**Oligopeptide ABC transporter, substrate-binding protein (oppA), Citrobacter rodentium [D2TL73]**

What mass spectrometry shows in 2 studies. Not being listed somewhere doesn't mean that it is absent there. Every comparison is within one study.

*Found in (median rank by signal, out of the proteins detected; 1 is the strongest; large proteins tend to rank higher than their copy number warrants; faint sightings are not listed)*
- colon epithelium (Mus musculus with Citrobacter rodentium) | #2300 of 6300 (1 study)

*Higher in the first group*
- wild-type C. rodentium-attached cells (6 dpi) vs uninfected, in EpCAM+ colonic epithelial cells sorted from distal colon of C57BL/6 mice: 22× (n=3)
- CRM12 C. rodentium-attached cells (6 dpi) vs uninfected, in EpCAM+ colonic epithelial cells sorted from distal colon of C57BL/6 mice: 6.2× (n=3)
- C. rodentium-attached vs non-attached cells, wild-type infection at 6 dpi, in EpCAM+ colonic epithelial cells sorted from distal colon of C57BL/6 mice: 12× (n=3)
- C. rodentium-attached vs non-attached cells, CRM12 infection at 6 dpi, in EpCAM+ colonic epithelial cells sorted from distal colon of C57BL/6 mice: 3.6× (n=3)